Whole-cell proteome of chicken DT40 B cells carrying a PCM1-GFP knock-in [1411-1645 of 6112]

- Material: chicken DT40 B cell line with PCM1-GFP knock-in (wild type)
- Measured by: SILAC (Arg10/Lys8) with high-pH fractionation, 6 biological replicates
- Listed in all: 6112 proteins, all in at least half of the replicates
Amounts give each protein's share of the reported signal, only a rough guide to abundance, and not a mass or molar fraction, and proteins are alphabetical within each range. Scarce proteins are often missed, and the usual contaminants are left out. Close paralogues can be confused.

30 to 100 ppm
A0A1D5NUI5 (Uncharacterized protein); A0A1D5P526 (Uncharacterized protein); A0A1D5P6S2 (Isoform of A0A1D5NU94, Uncharacterized protein); A0A1D5P7X8 (Uncharacterized protein); A0A1D5P8A7 (Uncharacterized protein); A0A1D5PDR2 (Uncharacterized protein); A0A1D5PHM1 (Uncharacterized protein); A0A1D5PKI8 (Uncharacterized protein).
A0A1D5PKV8 (Uncharacterized protein); A0A1D5PM40 (Uncharacterized protein); A0A1D5PM61 (Uncharacterized protein); A0A1D5PPT0 (Adhesion regulating molecule 1); A0A1D5PSL6 (Isoform of A0A1D5PW97, Arsenical pump-driving ATPase); A0A1D5PW56 (Uncharacterized protein); A0A1D5PY00 (NudC domain-containing protein 3); A0A1D5PZU7 (Peptidyl-prolyl cis-trans isomerase).
A0A1L1RPU0 (Large ribosomal subunit protein uL1m); AAMP (Uncharacterized protein) [Q5ZLQ3]; ABCC1 (Isoform of Q5F364, Multidrug resistance-associated protein 1) [F1P204]; ADSS2 (Adenylosuccinate synthetase isozyme 2) [Q5ZJL5]; AIP (Aryl-hydrocarbon receptor-interacting protein) [Q7T048]; ALAD (Delta-aminolevulinic acid dehydratase) [F1NN49]; AP3D1 (Isoform of A0A1D5PWB9, Uncharacterized protein) [E1C262]; APRT (Uncharacterized protein) [A0A1D5NUK5].
ARFGAP3 (Uncharacterized protein) [A0A1D5PW58]; ARFIP1 (Isoform of A0A1D5PI15, Uncharacterized protein) [A0A1D5P997]; ARPC1A (Uncharacterized protein) [Q5ZJI7]; BCAP31 (Uncharacterized protein) [A0A1D5NXR2]; BNAS1 (BASH/BLNK N-terminal associated protein 1) [Q25QX5]; BRDT (Uncharacterized protein) [E1C671]; BUD13 (BUD13 homolog) [Q5ZIJ0]; C11orf31 (Uncharacterized protein) [A0A1D5PRD3].
C1H11ORF54 (Uncharacterized protein) [F1NY09]; CCDC50 (Coiled-coil domain-containing protein 50) [Q5ZM86]; CCDC56 (Uncharacterized protein) [A0A1D5PQ49]; CCDC58 (Protein MIX23) [A0A1L1RWZ8]; CCDC6 (Isoform of A0A1D5NTR1, Uncharacterized protein) [A0A1D5NTR1]; CCDC88C (Isoform of A0A1D5PNS1, Uncharacterized protein) [A0A1D5PP54]; CDC73 (Parafibromin) [Q5ZLM0]; CDK2 (Uncharacterized protein) [A0A1D5PUK9].
CELF2 (CUGBP Elav-like family member 2) [Q7T2T1]; CGGBP1 (Uncharacterized protein) [A0A1D5NUG1]; CHP1 (Calcineurin B homologous protein 1) [Q5ZM44]; COPS7A (Uncharacterized protein) [Q5ZJA1]; COX6A1 (Cytochrome c oxidase subunit 6A, mitochondrial) [A0A1L1RSG1]; CPSF3 (Uncharacterized protein) [F1NKW5]; CRYZ (Uncharacterized protein) [F1P4I0]; CSNK2B (Casein kinase II subunit beta) [P67869].
CTSZ (Isoform of E1C4M3, Uncharacterized protein) [A0A1D5PFA7]; DBT (Dihydrolipoamide acetyltransferase component of pyruvate dehydrogenase complex) [F1P1X9]; DDX24 (Uncharacterized protein) [F1NJ62]; DHX37 (Uncharacterized protein) [E1C9C2]; DHX8 (Uncharacterized protein) [A0A1D5P3Z4]; DRG2 (Isoform of A0A1D5P077, Uncharacterized protein) [F1NIK3]; DTYMK (Uncharacterized protein) [A0A1D5PKC2]; E1BSW5 (Uncharacterized protein).
E1BUJ1 (Uncharacterized protein); E1BUP6 (Uncharacterized protein); E1C4X6 (Uncharacterized protein); ECH1 (Uncharacterized protein) [A0A1D5PDA1]; EED (Polycomb protein EED) [Q5ZKH3]; EEF1E1 (Isoform of A0A1L1RVE6, Uncharacterized protein) [F1P4I1]; EHMT1 (Isoform of A0A1D5NW34, Uncharacterized protein) [A0A1D5PW08]; EIF2B3 (Isoform of F1NBJ8, Uncharacterized protein) [A0A1L1RL49].
EWSR1 (Isoform of A0A1D5PQF4, Uncharacterized protein) [F1NCS2]; F6RNP5 (Isoform of A0A1D5P4X5, Uncharacterized protein); FAF1 (Isoform of F1NLG1, Uncharacterized protein) [A0A1D5NY89]; FASTKD2 (Uncharacterized protein) [E1BSE6]; FKBP15 (Isoform of A0A1D5PYB9, Peptidylprolyl isomerase) [F1NNV4]; FKBP8 (Peptidylprolyl isomerase) [E1C6R4]; GABPA (Uncharacterized protein) [Q5ZJ46]; GANC (Uncharacterized protein) [E1BTT7].
GAPVD1 (Uncharacterized protein) [E1C268]; GBAS (Nipsnap homolog 2) [F1NZ68]; GBF1 (Uncharacterized protein) [F1NGJ3]; Gga.53205 (Uncharacterized protein) [A0A1D5NV58]; GIGYF2 (Uncharacterized protein) [A0A1D5PV32]; GLB1 (Beta-galactosidase) [A0A1D5PXL0]; GLG1 (Golgi apparatus protein 1) [Q02391]; GMIP (GEM interacting protein) [A0A1D5PTT2].
GMPPB (Uncharacterized protein) [F1P574]; GNB1 (Uncharacterized protein) [F1NLV4]; GOSR2 (Uncharacterized protein) [F1NUM3]; GPD1L (Glycerol-3-phosphate dehydrogenase) [F1P0W8]; GRB2 (Growth factor receptor-bound protein 2) [Q07883]; GSN (Gelsolin) [O93510]; GUSB (Uncharacterized protein) [A0A1L1RSD2]; HCFC2 (Uncharacterized protein) [A0A1D5PJV0].
HIP1R (Uncharacterized protein) [A0A1D5PCR1]; HMGA1 (High mobility group A1b) [Q6W8X3]; HMGCL (Hydroxymethylglutaryl-CoA lyase, mitochondrial) [P35915]; HMGN2/HMGN3 (Non-histone chromosomal protein HMG-14A) [P12902]; HMOX1 (Heme oxygenase 1) [P14791]; HSP70 (Heat shock 70 kDa protein) [P08106]; HSPA14 (Heat shock 70 kDa protein 14) [E1C2P3]; HTATSF1 (Uncharacterized protein) [F1P1G7].
IMP4 (Uncharacterized protein) [R4GJA5]; KCTD12 (Uncharacterized protein) [A0A1L1RYG0]; KDM3B (Isoform of F1NJZ2, Uncharacterized protein) [A0A1D5NW35]; KIF5C (Kinesin-like protein) [F1NE00]; KLHL15 (Isoform of Q5ZJU2, MICOS complex subunit) [A0A1D5PIX2]; KMT2A (Isoform of A0A1D5PK13, Histone-lysine N-methyltransferase) [F1NET5]; KNTC1 (Uncharacterized protein) [F1NPK2]; KPNA4 (Importin subunit alpha) [Q5ZLF7].
LARP4 (Uncharacterized protein) [A0A1D5NYR1]; LNPEP (Uncharacterized protein) [F1NNE7]; LSM7 (Isoform of F1NRY8, Uncharacterized protein) [A0A1L1RQ59]; LSM8 (Uncharacterized protein) [E1BZ75]; LYAR (Uncharacterized protein) [E1C1Q0]; LYPLA2 (Uncharacterized protein) [E1BRI5]; MACROH2A1 (Core histone macro-H2A.1) [O93327]; MAD1L1 (Uncharacterized protein) [E1BRU0].
MFAP1 (Microfibrillar-associated protein 1) [P55080]; MGAT2 (Uncharacterized protein) [A0A1D5PJ47]; MIA3 (Uncharacterized protein) [A0A1L1RP17]; MITF (Uncharacterized protein) [Q9IAU0]; MRPL30 (Isoform of F1NJT0, Uncharacterized protein) [A0A1D5PXK1]; MRPL37 (Large ribosomal subunit protein mL37) [Q5ZI69]; MRPL39 (Uncharacterized protein) [A0A1D5PD29]; MRPL41 (Uncharacterized protein) [E1BU45].
MRPL42 (Uncharacterized protein) [F1NWY7]; MRPL44 (Uncharacterized protein) [E1C5L8]; MRPS6 (Small ribosomal subunit protein bS6m) [Q5ZIJ2]; MRRF (Isoform of A0A1D5NU27, Uncharacterized protein) [E1BQ58]; MTAP (Isoform of A0A1D5P7B9, S-methyl-5-thioadenosine phosphorylase) [F1NCV7]; MUT (Uncharacterized protein) [E1BY22]; MYCBP (Isoform of A0A1D5PS08, Uncharacterized protein) [E1BRF3]; MYEF2 (Uncharacterized protein) [A0A1D5P9H2].
MYO1C (Unconventional myosin-Ic) [Q5ZLA6]; NCAPG2 (Uncharacterized protein) [A0A1D5P2W2]; NDC80 (Kinetochore protein NDC80 homolog) [Q76I89]; NDUFA2 (NADH dehydrogenase [ubiquinone] 1 alpha subcomplex subunit 2) [A0A1D5NVM2]; NDUFB10 (Uncharacterized protein) [E1C6C9]; NDUFB3 (Uncharacterized protein) [E1C4U7]; NDUFS4 (Isoform of A0A1D5P0W0, Uncharacterized protein) [R4GK96]; NDUFV1 (Uncharacterized protein) [Q5ZHS2].
NEIL1 (Isoform of F1NLM0, Uncharacterized protein) [A0A1D5NU68]; NELFA (Uncharacterized protein) [F1NCM6]; NOC3L (Uncharacterized protein) [A0A1D5PGG8]; NRDC (Isoform of F1NLC8, Uncharacterized protein) [F1NLC8]; NUP133 (Uncharacterized protein) [F1NDV3]; NUP188 (Isoform of A0A1D5PTV2, Uncharacterized protein) [A0A1D5P539]; NUP35 (Isoform of E1C8U1, Nucleoporin NUP53) [A0A1L1RSX3]; OARD1 (Uncharacterized protein) [Q5ZHP2].
OCIAD1 (Isoform of E1C1T1, Uncharacterized protein) [A0A1D5P822]; PAF1 (Uncharacterized protein) [A0A1D5P117]; PAPOLA (Uncharacterized protein) [A0A1D5P5T8]; PARS2 (Uncharacterized protein) [E1BZP0]; PCK2 (Phosphoenolpyruvate carboxykinase [GTP], mitochondrial) [P21642]; PDCD10 (Programmed cell death protein 10) [Q5ZIV5]; PGAM5 (Uncharacterized protein) [F1NY62]; PIN4 (Peptidyl-prolyl cis-trans isomerase) [F1NCD7].
PLRG1 (Uncharacterized protein) [E1BVN5]; POFUT1 (Putative uncharacterized protein POFUT1) [Q8AWB4]; POLDIP3 (Uncharacterized protein) [Q5F4B6]; POLR2H (Isoform of E1BSD8, Uncharacterized protein) [A0A1D5PED8]; POLR3A (DNA-directed RNA polymerase III subunit RPC1) [Q5ZL98]; PPP1CC (Isoform of A0A1D5P357, Serine/threonine-protein phosphatase) [Q5ZL39]; PPP2R2A (Isoform of F1NBJ2, Serine/threonine-protein phosphatase 2A 55 kDa regulatory subunit B) [Q5ZLP4]; PREX1 (Uncharacterized protein) [F1NK47].
PRKACB (Isoform of R4GIN8, Uncharacterized protein) [A0A1D5PLV3]; PSMB3 (Proteasome subunit beta type) [E1BYW9]; PUS1 (tRNA pseudouridine synthase) [F1NZ90]; RAB18 (Ras-related protein Rab-18) [Q5ZLG1]; RAB5B (Ras-related protein Rab-5B) [Q5ZHW4]; RASSF2 (Uncharacterized protein) [A0A1D5NWM8]; RBM6 (Uncharacterized protein) [A0A1D5PAD2]; RCOR1 (Uncharacterized protein) [E1BWG6].
RCSD1 (Uncharacterized protein) [A0A1D5PM09]; RFC1 (Uncharacterized protein) [F1NEP9]; RIOX1 (Ribosomal oxygenase 1) [Q5ZMM1]; RMDN1 (Isoform of A0A1D5PF81, Uncharacterized protein) [A0A1D5PF81]; RPF2 (Uncharacterized protein) [A0A1D5PVA3]; RPL30 (Large ribosomal subunit protein eL30) [P67883]; RPL38 (Isoform of A0A1D5NV37, Uncharacterized protein) [E1BU66]; RSU1 (Uncharacterized protein) [A0A1D5PEW1].
RUFY1 (Uncharacterized protein) [A0A1D5PYE9]; RWDD1 (Uncharacterized protein) [F1NVV8]; SBDS (Ribosome maturation protein SBDS) [Q5ZIY4]; SCAMP2 (Secretory carrier-associated membrane protein) [F1NV32]; SEH1L (Isoform of A0A1D5NZU0, Uncharacterized protein) [E1BYP7]; SEL1L (Uncharacterized protein) [E1C6X2]; SEPT8 (Septin) [A0A1D5PIY2]; SLC25A12 (Uncharacterized protein) [A0A1D5PP62].
SLC25A22 (Uncharacterized protein) [A0A1D5PSP0]; SMARCE1 (Isoform of A0A1L1RRC3, Uncharacterized protein) [F1NCC9]; SMU1 (WD40 repeat-containing protein SMU1) [Q5ZME8]; SNX12 (Uncharacterized protein) [F1NGG2]; SNX3 (Uncharacterized protein) [Q5ZIA3]; SORD (Sorbitol dehydrogenase) [P0DMQ6]; SPCS2 (Isoform of F1P528, Uncharacterized protein) [A0A1L1RNA0]; SRM (Uncharacterized protein) [F1NAH1].
SRPK2 (Isoform of F1ND58, Uncharacterized protein) [A0A1D5PSU1]; STMN2 (Stathmin-2) [Q90987]; STRN3 (Uncharacterized protein) [A0A1D5PSR0]; SUPV3L1 (ATP-dependent RNA helicase SUPV3L1, mitochondrial) [Q5ZJT0]; SURF6 (Uncharacterized protein) [A0A1D5PPM7]; SUZ12 (Isoform of F1NLE8, Uncharacterized protein) [A0A1D5PB40]; TAF5 (Uncharacterized protein) [Q5F3I7]; TAOK3 (Serine/threonine-protein kinase TAO3) [Q9I9E0].
TARSL2 (Uncharacterized protein) [F1P372]; TBL1XR1 (Uncharacterized protein) [A0A1D5NXL1]; TCEB1 (Uncharacterized protein) [Q5ZJT7]; TFIP11 (Tuftelin-interacting protein 11) [Q5ZII9]; THOC5 (THO complex subunit 5 homolog) [Q5ZJK1]; TIMM10 (Uncharacterized protein) [E1BXY8]; TIPRL (Uncharacterized protein) [F1NR86]; TMED5 (Uncharacterized protein) [Q5ZMT4].
TNPO1 (Isoform of A0A1D5PZB8, Uncharacterized protein) [F1NSW3]; TRA2B (Isoform of Q9DDU8, Uncharacterized protein) [Q9DDU8]; TRAPPC6B (Uncharacterized protein) [E1C3X0]; TRIM33 (Uncharacterized protein) [F1P5H8]; TRIM7.2 (Uncharacterized protein) [A0A1D5NYP9]; TRMT10C (Isoform of A0A1L1RNX7, Uncharacterized protein) [F1NMQ4]; TST (Thiosulfate sulfurtransferase) [P25324]; UAP1L1 (Uncharacterized protein) [A0A1D5P7D1].
UBA6 (Uncharacterized protein) [F1NPI6]; UBE2K (Isoform of Q5ZIL3, Uncharacterized protein) [A0A1L1RJI2]; UBE2U (Ubiquitin-conjugating enzyme E2 C) [R4GJY8]; UBE3A (Uncharacterized protein) [A0A1D5PTI9]; UBFD1 (Uncharacterized protein) [F1NCX2]; UGDH (UDP-glucose 6-dehydrogenase) [Q5F3T9]; USP15 (Uncharacterized protein) [A0A1D5P9H5]; USP4 (Uncharacterized protein) [F1NE88].
USP47 (Ubiquitin carboxyl-terminal hydrolase 47) [E1C1R4]; UTP4 (Isoform of E1C4A9, Uncharacterized protein) [A0A1L1RK48]; VPS26B (Uncharacterized protein) [F1NPH4]; VPS45 (Uncharacterized protein) [A0A1D5PMH0]; VTN (Uncharacterized protein) [E1C7A7]; WASF2 (Uncharacterized protein) [H9L0D7]; WDR36 (Uncharacterized protein) [F1NKR5]; WIPF1 (Uncharacterized protein) [Q5F3Q7].
XPO4 (Exportin-4) [Q5ZMR9]; XRN2 (5'-3' exoribonuclease 2) [Q5ZIP4]; ZC3HC1 (Uncharacterized protein) [E1C3I1].